Title: Rhodotorula toruloides Aspartyl-tRNA synthetase (RHTO_00806)

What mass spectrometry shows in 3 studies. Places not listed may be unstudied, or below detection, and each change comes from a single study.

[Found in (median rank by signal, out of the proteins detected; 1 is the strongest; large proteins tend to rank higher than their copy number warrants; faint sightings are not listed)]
- cultured cells | no. 1400 of 2800 (3 studies, 1100 to 1900)

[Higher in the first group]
- 120 h stationary phase vs 48 h exponential phase, in Rhodotorula toruloides cells grown on xylose in batch bioreactors: 1.7-fold (n=3)
- 168 h late stationary phase vs 48 h exponential phase, in Rhodotorula toruloides cells grown on xylose in batch bioreactors: 2.1-fold (n=3)